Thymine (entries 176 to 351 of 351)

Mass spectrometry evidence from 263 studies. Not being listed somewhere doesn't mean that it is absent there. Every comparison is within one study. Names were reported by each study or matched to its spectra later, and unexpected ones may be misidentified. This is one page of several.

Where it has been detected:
peritoneal macrophages (Mus musculus with Homo sapiens) [1 study]
brain (Mus musculus) [1 study]
colon (Mus musculus) [1 study]
skeletal muscle (tibialis anterior) (Mus musculus) [1 study]
skeletal muscle (upper arm) (Mus musculus) [1 study]
4T1 cells (Mus musculus) [1 study]
cecum (Mus musculus with Escherichia coli) [1 study]
hematopoietic stem and progenitor cells (Mus musculus) [1 study]
cecum (Mus musculus with microbial community) [1 study]
heart ventricle (Mus musculus) [1 study]
skeletal muscle (Mus musculus) [1 study]
subcutaneous adipose tissue (Mus musculus) [1 study]
tumor-associated myeloid cells (Mus musculus) [1 study]
cecal contents (Mus musculus with Eggerthella lenta) [1 study]
large intestine contents (Mus musculus) [1 study]
large intestine contents (Mus musculus with Eggerthella lenta) [1 study]
small intestine contents (Mus musculus with Eggerthella lenta) [1 study]
hippocampus (Mus musculus) [1 study]
cultured kidney cells (Mus musculus) [1 study]
embryonic cerebrospinal fluid (Mus musculus) [1 study]
colon mucosa (Mus musculus) [1 study]
CD8 CAR-T cells (Mus musculus) [1 study]
bladder (Mus musculus) [1 study]
thymus (Mus musculus) [1 study]
tongue (Mus musculus) [1 study]
stomach contents (Mus musculus) [1 study]
proximal small intestine contents (Mus musculus) [1 study]
mid small intestine contents (Mus musculus) [1 study]
distal small intestine contents (Mus musculus) [1 study]
extensor digitorum longus muscle (Mus musculus) [1 study]
soleus muscle (Mus musculus) [1 study]
lung tumor-derived cell lines (Mus musculus) [1 study]
MPNST cell lines (Mus musculus) [1 study]
portal vein plasma (Mus musculus) [1 study]
splenic Tfh cells (Mus musculus) [1 study]
CD8+ T cells (Mus musculus) [1 study]
edible part (Ocimum basilicum) [1 study]
leaf (Oryza sativa) [1 study]
rumen fluid (Ovis aries) [1 study]
fruit (Phoenix dactylifera) [1 study]
cultured cells (Prochlorococcus marinus) [1 study]
cultured cells (Prochlorococcus marinus with Prochlorococcus phage P-SSP7) [1 study]
edible part (Prunus persica) [1 study]
cecum (Rattus norvegicus) [1 study]
hippocampus (Rattus norvegicus) [1 study]
hypothalamus (Rattus norvegicus) [1 study]
duodenum (Rattus norvegicus) [1 study]
ileum (Rattus norvegicus) [1 study]
brain (Rattus norvegicus) [1 study]
heart (Rattus norvegicus) [1 study]
liver (Rattus norvegicus) [1 study]
blood serum (Rattus norvegicus) [1 study]
esophageal epithelium (Rattus norvegicus) [1 study]
cerebrospinal fluid (Rattus norvegicus) [1 study]
cerebral cortex (Rattus norvegicus) [1 study]
blood plasma (Rattus norvegicus) [1 study]
cultured cells (Salmonella enterica subsp. enterica serovar Typhimurium) [1 study]
edible part (Solanum lycopersicum) [1 study]
edible part (Solanum tuberosum) [1 study]
edible part (Spinacia oleracea) [1 study]
cultured cells (Staphylococcus aureus) [1 study]
cultured cells (Streptococcus gordonii) [1 study]
cultured cells (Streptococcus mutans) [1 study]
cultured cells (Streptococcus oralis) [1 study]
feces (Sus scrofa) [1 study]
feces (Sus scrofa with Escherichia coli) [1 study]
liver (Sus scrofa) [1 study]
cultured cells (Toxoplasma gondii) [1 study]
edible part (Zea mays) [1 study]
gut (microbial community with Mus musculus) [1 study]
dental plaque (microbial community with Homo sapiens) [1 study]
open ocean surface seawater (microbial community) [1 study]
sea ice (microbial community) [1 study]
feces (microbial community with Canis lupus familiaris) [1 study]
small intestine lumen (microbial community with Homo sapiens) [1 study]
stool (microbial community with Homo sapiens) [1 study]
cultured cells (microbial community) [1 study]
oceanic water column (microbial community) [1 study]

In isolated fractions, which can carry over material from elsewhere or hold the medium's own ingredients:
cultured cells, culture medium (Escherichia coli) [2 studies]
culture medium (Homo sapiens) [2 studies]
culture medium (Mus musculus) [2 studies]
cultured cells, culture medium (Acinetobacter johnsonii) [1 study]
cultured cells, culture medium (Acinetobacter radioresistens) [1 study]
egg, polar extract (Apis mellifera) [1 study]
root exudate (Avena barbata) [1 study]
cultured cells, culture medium (Bacteroides caecimuris) [1 study]
cultured cells, culture medium (Clostridium innocuum) [1 study]
cultured cells, culture medium (Enterocloster clostridioformis) [1 study]
cultured cells, ethyl acetate extract of culture broth (Escherichia coli) [1 study]
cultured cells, culture medium (Flavonifractor plautii) [1 study]
oral keratinocytes, culture medium (Homo sapiens) [1 study]
cardiac fibroblasts, culture medium (Homo sapiens) [1 study]
erythrocyte culture medium, culture medium (Homo sapiens with Babesia divergens) [1 study]
lymphoblastoid cell lines, culture medium (Homo sapiens) [1 study]
cultured cells, culture medium (Limosilactobacillus reuteri) [1 study]
cultured cells, culture medium (Muribaculum intestinale) [1 study]
brain, tissue homogenate supernatant (Mus musculus with Staphylococcus aureus) [1 study]
galea, tissue homogenate supernatant (Mus musculus with Staphylococcus aureus) [1 study]
periprosthetic tissue, tissue homogenate supernatant (Mus musculus with Staphylococcus aureus) [1 study]
cultured cells, culture medium (Phaeodactylum tricornutum) [1 study]
cultured cells, culture medium (Veillonella parvula) [1 study]

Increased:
amlodipine vs DMSO vehicle [human A549 lung adenocarcinoma cells]: 2× (n=12)
Plasmodium chabaudi infection vs uninfected [plasma of female NZO/HILtJ mice]: 2.7× (n=10)
CSF1-Fc vs saline, both fasted 24 h [serum of adult male mice]: 3× (n=4)
sulfur amino acid restricted diet vs control diet, in wild type mice [serum of 14-week-old male mice]: 1.6× (n=6)
DSS colitis (1.5% DSS for 5 days) vs control [cecal contents of C57BL/6 mice]: 1.8× (n=5)
five-member bacterial community vs germ-free [cecal contents of adult male Swiss Webster mice]: 21× (n=9)
six-member bacterial community vs germ-free [cecal contents of adult male Swiss Webster mice]: 15× (n=9)
conventional microbiota vs germ-free [cecal contents of adult male Swiss Webster mice]: 6.8× (n=3)
Bacteroides thetaiotaomicron mono-colonization vs germ-free [cecal contents of adult male Swiss Webster mice]: 9× (n=4)
Citrobacter portucalensis mono-colonization vs germ-free [cecal contents of adult male Swiss Webster mice]: 4× (n=8)
fiber-rich vs fiber-free diet, both germ-free [cecal contents of germ-free BALB/c mice]: 5× (n=4)
post-stroke depression model vs sham operation [brain cortex of rats]: 6.4× (n=6)
bacterial meningitis vs non-infectious controls [cerebrospinal fluid of HIV-negative adults undergoing lumbar puncture for suspected meningitis]: 1.5× (n=43)
CNS leukemia vs healthy control [cerebrospinal fluid of adult NOD-SCID mice]: 3.4× (n=4)
9 Gy irradiation vs not irradiated, both after saline infusion [colon of mice]: 3× (n=4)
11 Gy irradiation vs not irradiated, both after saline infusion [colon of mice]: 2× (n=4)
12 days vs 0 days after inoculation [spent medium from axenic Phaeodactylum tricornutum cultures]: 75× (n=4)
Clostridium innocuum culture vs uninoculated medium [culture supernatant of Clostridium innocuum grown anaerobically in modified BHI broth vs uninoculated modified BHI broth processed like culture supernatants]: 16× (n=4)
Bacteroides caecimuris culture vs uninoculated medium [culture supernatant of Bacteroides caecimuris grown anaerobically in modified BHI broth vs uninoculated modified BHI broth processed like culture supernatants]: 9.9× (n=4)
Limosilactobacillus reuteri culture vs uninoculated medium [culture supernatant of Lactobacillus reuteri grown anaerobically in modified BHI broth vs uninoculated modified BHI broth processed like culture supernatants]: 6.5× (n=4)
Enterococcus faecalis culture vs uninoculated medium [culture supernatant of Enterococcus faecalis grown anaerobically in modified BHI broth vs uninoculated modified BHI broth processed like culture supernatants]: 3.2× (n=4); this study has 5 more such comparisons
DSM 2243 culture vs uninoculated medium, both with 0 mM acetate at 50 h [culture supernatant of Eggerthella lenta in defined EDM1 medium]: 3.9× (n=3)
AB8n2 culture vs uninoculated medium, both with 0 mM acetate at 50 h [culture supernatant of Eggerthella lenta in defined EDM1 medium]: 7.8× (n=3)
DSM 2243 culture vs uninoculated medium, both with 10 mM acetate at 50 h [culture supernatant of Eggerthella lenta in defined EDM1 medium]: 11× (n=3)
AB8n2 culture vs uninoculated medium, both with 10 mM acetate at 50 h [culture supernatant of Eggerthella lenta in defined EDM1 medium]: 21× (n=3); this study has 4 more such comparisons
2 h after SAM withdrawal vs 0 h [SAM1 SAM2 double-knockout Saccharomyces cerevisiae cells (CEN.PK)]: 4.9× (n=3)
Babesia divergens infection vs uninfected [culture supernatant of human A+ erythrocyte cultures]: 21× (n=5)
six-member bacterial community vs germ-free [feces of adult male Swiss Webster mice]: quantified only in 6-member community (n=3)
conventional microbiota vs germ-free [feces of adult male Swiss Webster mice]: 20× (n=3)
Bacteroides thetaiotaomicron mono-colonization vs germ-free [feces of adult male Swiss Webster mice]: 11× (n=4)
Clostridium sporogenes mono-colonization vs germ-free [feces of adult male Swiss Webster mice]: 3.5× (n=4)
Citrobacter portucalensis mono-colonization vs germ-free [feces of adult male Swiss Webster mice]: 6.2× (n=8)
acute 1% CCl4 (single dose) vs olive oil control [feces of mice]: 1.7× (n=6)
acute 5% CCl4 (single dose) vs olive oil control [feces of mice]: 2.2× (n=6)
age 24 months vs birth [feces of infants and young children]: 1.7× (n=40)
Crohn's disease vs healthy controls [human feces]: 1.6× (n=27)
glial Ak1 knockdown vs control [heads of adult Drosophila melanogaster]: 1.7× (n=3)
10 mM fructose (24 h) vs control [mouse intestinal organoids cultured in IntestiCult medium]: 1.9× (n=3)
moderate hyperglycemia (intensive insulin) vs severe hyperglycemia (standard insulin) in streptozotocin diabetes [kidney cortex of male Sprague Dawley rats]: 1.8× (n=12)
day 14 vs day 3 post-infection [periprosthetic tissue homogenate supernatant from C57BL/6J mice with S. aureus prosthetic joint infection]: 1.8× (n=5)
primary fibrolamellar carcinoma vs adjacent non-malignant liver [tumor tissue from people with fibrolamellar carcinoma vs liver tissue from people]: 2.4× (n=6)
red-eye pupae vs prepupae [whole pupae of the alfalfa leafcutting bee Megachile rotundata]: 1.7× (n=20)
monocrotaline with vehicle vs control [right ventricular free wall of adult male rats]: 2× (n=10)
radiation plus nanoparticle therapy vs radiation alone [Gr1-positive tumor-associated myeloid cells isolated by magnetic beads from brain tumors of glioma-bearing mice]: 2.4× (n=3)
AP20187 24 h vs vehicle, wild-type ATF4 [human U2OS osteosarcoma cells with AP20187-dimerizable PERK]: 1.5× (n=3)
AP20187 24 h vs vehicle, ATF4 knockout [human U2OS osteosarcoma cells with AP20187-dimerizable PERK]: 1.6× (n=3)

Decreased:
0.25% MgSO4 vs 0.01% MgSO4 [biofilms of Escherichia coli grown for 72 h in CFA medium]: 1.5× (n=5)
G6pd knockout vs G6pd control [activated splenic naive CD8+ T cells from male C57BL/6J mice, cultured with anti-CD3, anti-CD28 and IL-2 for 24 h]: 3.6× (n=3)
metronidazole vs placebo, both on high-fat diet [cecal contents of 129S1/SvImJ mice]: 1.7× (n=4)
vancomycin vs placebo, both on high-fat diet [cecal contents of 129S6/SvEvTac mice]: 1.7× (n=4)
metronidazole vs placebo, both on high-fat diet [cecal contents of C57BL/6J mice]: 1.8× (n=4)
amoxicillin vs vehicle [luminal contents of the cecum of C57BL/6 mice]: 8.7× (n=6)
14SM colonization vs germ-free, both on fiber-rich diet [cecal contents of BALB/c mice colonized with a 14-member synthetic human gut microbiota vs cecal contents of germ-free BALB/c mice]: 3.7× (n=4)
embryonic (E14.5) CSF vs adult female CSF, both fresh [fresh cerebrospinal fluid of CD-1 mice vs fresh cerebrospinal fluid of adult CD-1 mice]: 2× (n=4)
embryonic (E14.5) CSF vs adult female CSF, both frozen [frozen cerebrospinal fluid of CD-1 mice vs frozen cerebrospinal fluid of adult CD-1 mice]: 2× (n=4)
amoxicillin vs vehicle [luminal contents of the colon of C57BL/6 mice]: 3.4× (n=5)
VISA mutant 2 vs parent strain MM66 [cells of Staphylococcus aureus hVISA strain MM66]: 2.2× (n=3)
37 °C vs 30 °C growth temperature [co-culture of Lentilactobacillus kefiri and Lactobacillus kefiranofaciens cells grown in MRS medium]: 3× (n=10)
amoxicillin vs vehicle [luminal contents of the distal small intestine of C57BL/6 mice]: 12× (n=6)
diapause-inducing short-day vs diapause-averting long-day photoperiod [11-day-old eggs of Aedes albopictus]: 7.9× (n=4)
zinc gluconate treatment vs untreated [esophageal epithelium of ESCC-bearing zinc-deficient male rats]: 3.2× (n=7)
Bacteroides acidifaciens colonization vs germ-free [feces of germ-free C57BL/6 mice]: 3× (n=4)
Clostridia consortium colonization vs germ-free [feces of germ-free C57BL/6 mice]: 4.2× (n=4)
exclusive enteral nutrition diet vs omnivore diet [stool of healthy adult volunteers]: 1.6× (n=10)
grain-based chow vs low-fiber purified diet, both with anti-PD-1 [feces of female C57BL/6J mice bearing subcutaneous tumors]: 3.2× (n=6)
high-cellulose purified diet vs low-fiber purified diet, both with anti-PD-1 [feces of female C57BL/6J mice bearing subcutaneous tumors]: 2.2× (n=6)
Altered Schaedler Flora colonization vs germ-free [feces of adult C57BL/6 mice]: 2.6× (n=7)
specific-pathogen-free microbiota vs germ-free [feces of adult C57BL/6 mice]: 1.7× (n=6)
antimicrobials vs untreated control [caudal fin of adult zebrafish]: 2× (n=9)
day 14 vs day 3 post-infection [galea homogenate supernatant from C57BL/6J mice with S. aureus craniotomy infection]: 1.7× (n=5)
CHCHD10 S55L mutant vs wild type at 125 days [heart tissue of mice]: 1.8× (n=6)
severe hyperglycemia (streptozotocin diabetes, standard insulin) vs non-diabetic control [kidney cortex of male Sprague Dawley rats]: 1.9× (n=12)
chronic 10% CCl4 vs olive oil control [liver of mice]: 1.6× (n=6)
homocysteine medium (48 h) vs methionine medium [human MDA-MB-468 breast cancer cells]: 1.9× (n=4)

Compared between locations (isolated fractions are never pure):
galea vs brain, day 3 post-infection [Mus musculus tissue homogenate supernatant]: 3.2× higher (n=5)